## CG10254 – Uncharacterized protein, isoform C, Drosophila melanogaster [A0A0B4KHY8]

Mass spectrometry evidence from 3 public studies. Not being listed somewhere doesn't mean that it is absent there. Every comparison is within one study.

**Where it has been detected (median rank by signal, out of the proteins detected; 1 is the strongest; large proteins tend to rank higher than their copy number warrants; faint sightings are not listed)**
- whole body: rank 2000 of 3100 (1 study)
- S2R+ cells: rank 2800 of 4300 (1 study)

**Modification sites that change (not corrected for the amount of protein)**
- K333 SUMOylation (diGly remnant on lysine) (A0A0B4KHY8): 6xHis-SUMO-TR pull-down vs wild-type control pull-down — ovaries of adult Drosophila melanogaster, Ni-affinity purified and K-GG enriched — quantified only in His-SUMO (n=3)